## Gallus gallus LCMT1 [Phosphatase 2A protein]-leucine-carboxy methyltransferase 1

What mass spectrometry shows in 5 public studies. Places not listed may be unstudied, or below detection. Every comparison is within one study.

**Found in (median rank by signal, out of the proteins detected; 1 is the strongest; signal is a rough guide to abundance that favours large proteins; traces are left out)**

- brain  no. 1500 of 6300 (1 study)
- chondrogenic micromass culture  no. 2400 of 5900 (1 study)
- midbrain  no. 2500 of 5800 (1 study)
- liver  no. 3400 of 5300 (1 study)

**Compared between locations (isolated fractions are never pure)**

- Gallus gallus embryo cells | migrasomes (collagen) vs cell body | 1.4x lower (n=3)
- Gallus gallus embryo cells | migrasomes (trypsin) vs cell body | 1.7x lower (n=2)